## APSE (Alpha-galactosidase), Arabidopsis thaliana [F4JCI4]

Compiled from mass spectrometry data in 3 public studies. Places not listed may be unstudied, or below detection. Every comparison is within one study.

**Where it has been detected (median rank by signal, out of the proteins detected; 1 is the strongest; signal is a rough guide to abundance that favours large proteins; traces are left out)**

- seed [rank 550 of 4600 (2 studies, 290 to 820)]

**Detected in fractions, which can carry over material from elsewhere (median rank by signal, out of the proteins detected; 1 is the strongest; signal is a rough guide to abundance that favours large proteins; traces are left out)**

- seed, monosomes [rank 1500 of 6300 (1 study)]

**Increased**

- seeds of Arabidopsis thaliana accession Cvi-0 vs seeds of Arabidopsis thaliana accession Col-0; Cvi-0 vs Col-0, imbibed seeds, monosomal fraction: 2.4× (n=3)

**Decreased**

- seeds of Arabidopsis thaliana Col-0; 48 h vs 26 h after imbibition: 2.6× (n=3)